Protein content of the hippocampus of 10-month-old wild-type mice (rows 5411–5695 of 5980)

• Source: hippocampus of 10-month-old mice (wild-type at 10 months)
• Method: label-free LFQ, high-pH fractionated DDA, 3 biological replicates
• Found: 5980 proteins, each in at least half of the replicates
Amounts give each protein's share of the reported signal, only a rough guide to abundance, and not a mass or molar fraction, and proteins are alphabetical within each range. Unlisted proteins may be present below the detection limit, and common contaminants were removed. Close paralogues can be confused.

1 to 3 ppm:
gene_name	accession	protein
Abca1	P41233	Phospholipid-transporting ATPase ABCA1
Abcg1	Q64343	ATP-binding cassette sub-family G member 1
Anapc7	Q9WVM3	Anaphase-promoting complex subunit 7
Ankrd34b	Q3UUF8	Ankyrin repeat domain-containing protein 34B
Anks1a	P59672	Ankyrin repeat and SAM domain-containing protein 1A
Arhgef10l	A2AWP8	Rho guanine nucleotide exchange factor 10-like protein
Arhgef4	Q7TNR9	Rho guanine nucleotide exchange factor 4
Armcx2	Q6A058	Armadillo repeat-containing X-linked protein 2
Asb6	Q91ZU1	Ankyrin repeat and SOCS box protein 6
Atxn3	Q9CVD2	Ataxin-3
Bag2	Q91YN9	BAG family molecular chaperone regulator 2
Baz1a	O88379	Bromodomain adjacent to zinc finger domain protein 1A
Bin2	D3Z6Q9	Bridging integrator 2
Bltp3a	B2KF50	Bridge-like lipid transfer protein family member 3A
Brd4	Q9ESU6	Bromodomain-containing protein 4
Btaf1	E9QAE3	B-TFIID TATA-box binding protein associated factor 1
Cables2	Q8K3M5	CDK5 and ABL1 enzyme substrate 2
Cast	P51125	Calpastatin
Cavin2	Q63918	Caveolae-associated protein 2
Ccdc97	Q9DBT3	Coiled-coil domain-containing protein 97
Cdh15	P33146	Cadherin-15
Cdk11b	P24788	Cyclin-dependent kinase 11B
Cers6	Q8C172	Ceramide synthase 6
Chchd1	Q9CQA6	Small ribosomal subunit protein mS37
Cog1	Q9Z160	Conserved oligomeric Golgi complex subunit 1
Cog6	Q8R3I3	Conserved oligomeric Golgi complex subunit 6
Csmd3	Q80T79	CUB and sushi domain-containing protein 3
Ctsk	P55097	Cathepsin K
Ddx21	Q9JIK5	Nucleolar RNA helicase 2
Dolk	Q8R2Y3	Dolichol kinase
Dpcd	Q8BPA8	Protein DPCD
Dstyk	Q6XUX1	Dual serine/threonine and tyrosine protein kinase
Dusp23	Q6NT99	Dual specificity protein phosphatase 23
Dut	Q9CQ43	Deoxyuridine 5'-triphosphate nucleotidohydrolase
Dvl1	P51141	Segment polarity protein dishevelled homolog DVL-1
Dync2i2	Q5U4F6	Cytoplasmic dynein 2 intermediate chain 2
Ebna1bp2	Q9D903	Probable rRNA-processing protein EBP2
Echdc2	Q3TLP5	Enoyl-CoA hydratase domain-containing protein 2, mitochondrial
Eif4enif1	Q9EST3	Eukaryotic translation initiation factor 4E transporter
Elac1	Q8VEB6	Zinc phosphodiesterase ELAC protein 1
Elmod2	Q8BGF6	ELMO domain-containing protein 2
Entpd6	Q3U0P5	Ectonucleoside triphosphate diphosphohydrolase 6
Ercc4	Q9QZD4	DNA repair endonuclease XPF
Ercc6l	Q8BHK9	DNA excision repair protein ERCC-6-like
Fam110b	Q8C739	Protein FAM110B
Fam131a	Q8BWU3	Protein FAM131A
Fbxo4	Q8CHQ0	F-box only protein 4
Fitm2	P59266	Acyl-coenzyme A diphosphatase FITM2
Frg1	P97376	Protein FRG1
Frmd5	Q6P5H6	FERM domain-containing protein 5
Frs3	Q91WJ0	Fibroblast growth factor receptor substrate 3
Fuca1	Q99LJ1	Tissue alpha-L-fucosidase
Git2	E9PVA6	GIT ArfGAP 2
Glcci1	Q8K3I9	Glucocorticoid-induced transcript 1 protein
Gnl2	Q99LH1	Nucleolar GTP-binding protein 2
Gnl3l	Q6PGG6	Guanine nucleotide-binding protein-like 3-like protein
Golga5	Q9QYE6	Golgin subfamily A member 5
Gtf3c5	Q8R2T8	General transcription factor 3C polypeptide 5
Hacl1	Q9QXE0	2-hydroxyacyl-CoA lyase 1
Hhatl	Q9D1G3	Protein-cysteine N-palmitoyltransferase HHAT-like protein
Hs2st1	Q8R3H7	Heparan sulfate 2-O-sulfotransferase 1
Hspb8	Q9JK92	Heat shock protein beta-8
Ids	Q08890	Iduronate 2-sulfatase
Igsf11	P0C673	Immunoglobulin superfamily member 11
Impa2	Q91UZ5	Inositol monophosphatase 2
Incenp	Q9WU62	Inner centromere protein
Ints5	Q8CHT3	Integrator complex subunit 5
Ints8	Q80V86	Integrator complex subunit 8
Ip6k1	Q6PD10	Inositol hexakisphosphate kinase 1
Irf3	P70671	Interferon regulatory factor 3
Itga7	Q61738	Integrin alpha-7
Jam2	Q9JI59	Junctional adhesion molecule B
Kat7	Q5SVQ0	Histone acetyltransferase KAT7
Kbtbd3	Q8BHI4	Kelch repeat and BTB domain-containing protein 3
Khk	P97328	Ketohexokinase
Kiaa0319l	Q8K135	Dyslexia-associated protein KIAA0319-like protein
Kifc5b	E9PUA5	Kinesin-like protein
Kntc1	Q8C3Y4	Kinetochore-associated protein 1
Larp4	Q8BWW4	La-related protein 4
Lias	Q99M04	Lipoyl synthase, mitochondrial
Lig3	P97386	DNA ligase 3
Limk1	P53668	LIM domain kinase 1
Lingo3	Q6GQU6	Leucine-rich repeat and immunoglobulin-like domain-containing nogo receptor-interacting protein 3
Lrch2	Q3UMG5	Leucine-rich repeat and calponin homology domain-containing protein 2
Lrfn4	Q80XU8	Leucine-rich repeat and fibronectin type-III domain-containing protein 4
Lrrc14	Q8VC16	Leucine-rich repeat-containing protein 14
Lrrc58	Q3UGP9	Leucine-rich repeat-containing protein 58
Luc7l	Q9CYI4	Putative RNA-binding protein Luc7-like 1
Man2b1	O09159	Lysosomal alpha-mannosidase
Mapk8ip1	Q9WVI9	C-Jun-amino-terminal kinase-interacting protein 1
Mbd2	Q9Z2E1	Methyl-CpG-binding domain protein 2
Mcc	G3UW40	Mutated in colorectal cancers
Mcmbp	Q8R3C0	Mini-chromosome maintenance complex-binding protein
Mest	Q07646	Mesoderm-specific transcript protein
Mrps18a	Q99N85	Large ribosomal subunit protein mL66
Nek6	Q9ES70	Serine/threonine-protein kinase Nek6
Nfxl1	E9Q8I7	Nuclear transcription factor, X-box binding-like 1
Nr2f2	P43135	COUP transcription factor 2
Nudt19	P11930	Acyl-coenzyme A diphosphatase NUDT19
Nufip2	Q5F2E7	FMR1-interacting protein NUFIP2
Orai2	Q8BH10	Protein orai-2
Pald1	P70261	Paladin
Pcbp4	P57724	Poly(rC)-binding protein 4
Pde8b	E9Q4S1	High affinity cAMP-specific and IBMX-insensitive 3',5'-cyclic phosphodiesterase 8B
Pdf	S4R2K0	Peptide deformylase, mitochondrial
Pdlim7	Q3TJD7	PDZ and LIM domain protein 7
Pds5a	Q6A026	Sister chromatid cohesion protein PDS5 homolog A
Pggt1b	Q8BUY9	Geranylgeranyl transferase type-1 subunit beta
Pigu	Q8K358	GPI-anchor transamidase component PIGU
Plekhf1	Q3TB82	Pleckstrin homology domain-containing family F member 1
Plxdc2	Q9DC11	Plexin domain-containing protein 2
Pole	Q9WVF7	DNA polymerase epsilon catalytic subunit A
Polr1c	P52432	DNA-directed RNA polymerases I and III subunit RPAC1
Ppp1r18	Q8BQ30	Phostensin
Prorp	Q8JZY4	Mitochondrial ribonuclease P catalytic subunit
Ptgfrn	Q9WV91	Prostaglandin F2 receptor negative regulator
Pxk	Q8BX57	PX domain-containing protein kinase-like protein
Rcn3	Q8BH97	Reticulocalbin-3
Rdh5	O55240	Retinol dehydrogenase 5
Rela	Q04207	Transcription factor p65
Rfx3	P48381	Transcription factor RFX3
Rims3	Q80U57	Regulating synaptic membrane exocytosis protein 3
Rnase4	Q9JJH1	Ribonuclease 4
Rnaseh2b	Q80ZV0	Ribonuclease H2 subunit B
Rngtt	O55236	mRNA-capping enzyme
Rpp14	J3QMX0	Hydroxyacyl-thioester dehydratase type 2
Rps27l	Q6ZWY3	Small ribosomal subunit protein eS27-like
Rrs1	Q9CYH6	Ribosome biogenesis regulatory protein homolog
Samd4b	Q80XS6	Protein Smaug homolog 2
Sbno1	Q689Z5	Protein strawberry notch homolog 1
Sdad1	Q80UZ2	Protein SDA1 homolog
Selenow	P63300	Selenoprotein W
Septin10	Q8C650	Septin-10
Serpina3h	Q3U1B7	Serpin domain-containing protein
Setd1a	E9PYH6	Histone-lysine N-methyltransferase SETD1A
Sh3rf1	Q69ZI1	E3 ubiquitin-protein ligase SH3RF1
Slc20a1	Q61609	Sodium-dependent phosphate transporter 1
Slc38a2	Q8CFE6	Sodium-coupled neutral amino acid symporter 2
Smim20	D3Z7Q2	Small integral membrane protein 20
Sowaha	Q8BLS7	Ankyrin repeat domain-containing protein SOWAHA
Spry2	Q9QXV8	Protein sprouty homolog 2
Srek1	Q8BZX4	Splicing regulatory glutamine/lysine-rich protein 1
Syt6	Q9R0N8	Synaptotagmin-6
Tab3	Q571K4	TGF-beta-activated kinase 1 and MAP3K7-binding protein 3
Taf15	Q3TLE4	TATA-binding protein-associated factor 2N
Tbpl1	P62340	TATA box-binding protein-like 1
Tgfb1i1	Q62219	Transforming growth factor beta-1-induced transcript 1 protein
Thoc1	Q8R3N6	THO complex subunit 1
Tlk1	Q8C0V0	Serine/threonine-protein kinase tousled-like 1
Tor1b	Q9ER41	Torsin-1B
Tpgs1	Q99MS8	Tubulin polyglutamylase complex subunit 1
Tspan5	P62080	Tetraspanin-5
Tspan6	O70401	Tetraspanin-6
Txnl4a	P83877	Thioredoxin-like protein 4A
Ube2g2	P60605	Ubiquitin-conjugating enzyme E2 G2
Ubxn2b	Q0KL01	UBX domain-containing protein 2B
Usp35	M0QWN7	Ubiquitin carboxyl-terminal hydrolase
Vasp	P70460	Vasodilator-stimulated phosphoprotein
Vldlr	P98156	Very low-density lipoprotein receptor
Vps37a	Q8CHS8	Vacuolar protein sorting-associated protein 37A
Wdr46	Q9Z0H1	WD repeat-containing protein 46
Ydjc	Q14BV6	Carbohydrate deacetylase
Ypel5	P62700	Protein yippee-like 5
Zcchc8	Q9CYA6	Zinc finger CCHC domain-containing protein 8
Zmym3	Q9JLM4	Zinc finger MYM-type protein 3
Znrf2	Q71FD5	E3 ubiquitin-protein ligase ZNRF2

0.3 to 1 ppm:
gene	protein_id	protein
Abhd5	Q9DBL9	1-acylglycerol-3-phosphate O-acyltransferase ABHD5
Abi3	Q8BYZ1	ABI gene family member 3
Alkbh5	Q3TSG4	RNA demethylase ALKBH5
Arhgap25	Q8BYW1	Rho GTPase-activating protein 25
Ascc3	E9PZJ8	Activating signal cointegrator 1 complex subunit 3
Bloc1s1	O55102	Biogenesis of lysosome-related organelles complex 1 subunit 1
Bpnt2	Q80V26	Golgi-resident adenosine 3',5'-bisphosphate 3'-phosphatase
Brap	Q99MP8	BRCA1-associated protein
Btk	P35991	Tyrosine-protein kinase BTK
Cd2bp2	Q9CWK3	CD2 antigen cytoplasmic tail-binding protein 2
Cd44	Q3UNN2	CD44 antigen
Cep97	Q9CZ62	Centrosomal protein of 97 kDa
Ciao1	Q99KN2	Probable cytosolic iron-sulfur protein assembly protein CIAO1
Clcc1	Q99LI2	Chloride channel CLIC-like protein 1
Cldn5	O54942	Claudin-5
Clptm1l	Q8BXA5	Lipid scramblase CLPTM1L
Cnot2	Q8C5L3	CCR4-NOT transcription complex subunit 2
Cog2	Q921L5	Conserved oligomeric Golgi complex subunit 2
Ctc1	Q5SUQ9	CST complex subunit CTC1
Ctdnep1	Q3TP92	CTD nuclear envelope phosphatase 1
Ctsl	P06797	Procathepsin L
Dab2	P98078	Disabled homolog 2
Ddx20	Q9JJY4	Probable ATP-dependent RNA helicase DDX20
Ddx24	Q9ESV0	ATP-dependent RNA helicase DDX24
Ddx50	Q99MJ9	ATP-dependent RNA helicase DDX50
Dock5	B2RY04	Dedicator of cytokinesis protein 5
Dph7	Q9CYU6	Diphthine methyltransferase
Ehmt2	Q9Z148	Histone-lysine N-methyltransferase EHMT2
Eml3	Q8VC03	Echinoderm microtubule-associated protein-like 3
Eogt	Q8BYW9	EGF domain-specific O-linked N-acetylglucosamine transferase
Exosc9	Q9JHI7	Exosome complex component RRP45
Gabpa	Q00422	GA-binding protein alpha chain
Gpx8	Q9D7B7	Probable glutathione peroxidase 8
Gtpbp3	Q923K4	5-taurinomethyluridine-[tRNA] synthase subunit GTPB3, mitochondrial
Gtpbp8	Q9CY28	GTP-binding protein 8
Gvin1	Q80SU7	Interferon-induced very large GTPase 1
Hdac3	O88895	Histone deacetylase 3
Hpf1	Q8CFE2	Histone PARylation factor 1
Hycc1	Q6P9N1	Hyccin
Ints10	Q8K2A7	Integrator complex subunit 10
Ints3	Q7TPD0	Integrator complex subunit 3
Kank2	Q8BX02	KN motif and ankyrin repeat domain-containing protein 2
Krit1	Q6S5J6	Krev interaction trapped protein 1
Las1l	A2BE28	Ribosomal biogenesis protein LAS1L
Lbr	Q3U9G9	Delta(14)-sterol reductase LBR
Lpl	Q3UAX2	Lipoprotein lipase
Lrrtm3	Q8BZ81	Leucine-rich repeat transmembrane neuronal protein 3
Mapk8ip2	Q9ERE9	C-Jun-amino-terminal kinase-interacting protein 2
Mcm3ap	Q9WUU9	Germinal-center associated nuclear protein
Megf8	P60882	Multiple epidermal growth factor-like domains protein 8
Mettl15	Q9DCL4	12S rRNA N(4)-cytidine methyltransferase METTL15
Mospd2	Q9CWP6	Motile sperm domain-containing protein 2
Mphosph10	Q810V0	U3 small nucleolar ribonucleoprotein protein MPP10
Mrpl33	Q9CQP0	Large ribosomal subunit protein bL33m
Msh2	P43247	DNA mismatch repair protein Msh2
Msmo1	Q9CRA4	Methylsterol monooxygenase 1
Mthfd2	P18155	Bifunctional methylenetetrahydrofolate dehydrogenase/cyclohydrolase, mitochondrial
Mtr	A6H5Y3	Methionine synthase
Nckap1l	Q8K1X4	Nck-associated protein 1-like
Nfkb1	P25799	Nuclear factor NF-kappa-B p105 subunit
Nfyc	P70353	Nuclear transcription factor Y subunit gamma
Nkiras1	Q8CEC5	NF-kappa-B inhibitor-interacting Ras-like protein 1
Noa1	Q9JJG9	Nitric oxide-associated protein 1
Nop9	Q8BMC4	Nucleolar protein 9
Npc2	Q9Z0J0	NPC intracellular cholesterol transporter 2
Nprl3	Q8VIJ8	GATOR1 complex protein NPRL3
Nt5e	Q61503	5'-nucleotidase
Nudt7	Q99P30	Peroxisomal coenzyme A diphosphatase NUDT7
Nxph1	Q61200	Neurexophilin-1
Panx2	Q6IMP4	Pannexin-2
Pcbd1	P61458	Pterin-4-alpha-carbinolamine dehydratase
Phf10	Q9D8M7	PHD finger protein 10
Pnkp	Q9JLV6	Bifunctional polynucleotide phosphatase/kinase
Polr1a	O35134	DNA-directed RNA polymerase I subunit RPA1
Polr2d	Q9D7M8	DNA-directed RNA polymerase II subunit RPB4
Ppp2r2b	Q6ZWR4	Serine/threonine-protein phosphatase 2A 55 kDa regulatory subunit B beta isoform
Ppwd1	Q8CEC6	Peptidylprolyl isomerase domain and WD repeat-containing protein 1
Prmt7	Q922X9	Protein arginine N-methyltransferase 7
Pus7	Q91VU7	Pseudouridylate synthase 7 homolog
Q8BN57	Q8BN57	Protein C3orf33 homolog
Rbm28	Q8CGC6	RNA-binding protein 28
Rfc2	Q9WUK4	Replication factor C subunit 2
Rfc5	Q9D0F6	Replication factor C subunit 5
Rfx1	P48377	MHC class II regulatory factor RFX1
Rsl1d1	Q8BVY0	Ribosomal L1 domain-containing protein 1
Scaf11	E9PZM7	SR-related CTD-associated factor 11
Sec24d	Q6NXL1	SEC24 homolog D, COPII coat complex component
Slc25a35	Q5SWT3	Solute carrier family 25 member 35
Slc33a1	Q99J27	Acetyl-coenzyme A transporter 1
Slc37a4	Q9Z295	Putative glycogen storage disease type 1b protein
Slc7a1	Q09143	High affinity cationic amino acid transporter 1
Smg7	Q5RJH6	Nonsense-mediated mRNA decay factor SMG7
Smpdl3b	P58242	Acid sphingomyelinase-like phosphodiesterase 3b
Soat1	Q61263	Sterol O-acyltransferase 1
Stag2	O35638	Cohesin subunit SA-2
Suz12	Q80U70	Polycomb protein Suz12
Sybu	Q8BHS8	Syntabulin
Taf10	Q8K0H5	Transcription initiation factor TFIID subunit 10
Tcaf1	Q8BNE1	TRPM8 channel-associated factor 1
TCAIM	Q66JZ4	T-cell activation inhibitor, mitochondrial
Thoc5	Q8BKT7	THO complex subunit 5 homolog
Tm2d2	Q8R0I4	TM2 domain-containing protein 2
Tmem127	Q8BGP5	Transmembrane protein 127
Tmem147	Q9CQG6	BOS complex subunit TMEM147
Tmem151a	Q6GQT5	Transmembrane protein 151A
Tmem168	Q91VX9	Transmembrane protein 168
Tmem260	Q8BMD6	Protein O-mannosyl-transferase TMEM260
Tmtc3	Q8BRH0	Protein O-mannosyl-transferase TMTC3
Trmt1	Q3TX08	tRNA (guanine(26)-N(2))-dimethyltransferase
Ubr5	Q80TP3	E3 ubiquitin-protein ligase UBR5
Urb1	Q571H0	Nucleolar pre-ribosomal-associated protein 1
Urgcp	Q5NCI0	Up-regulator of cell proliferation
Vamp8	O70404	Vesicle-associated membrane protein 8
Wdfy2	Q8BUB4	WD repeat and FYVE domain-containing protein 2
Wdr70	Q3TWF6	WD repeat-containing protein 70
Xpo6	Q924Z6	Exportin-6
Xrcc5	P27641	X-ray repair cross-complementing protein 5
Zfr2	E9Q5M4	Zinc finger RNA binding protein 2
Zmynd8	A2A483	Zinc finger, MYND-type containing 8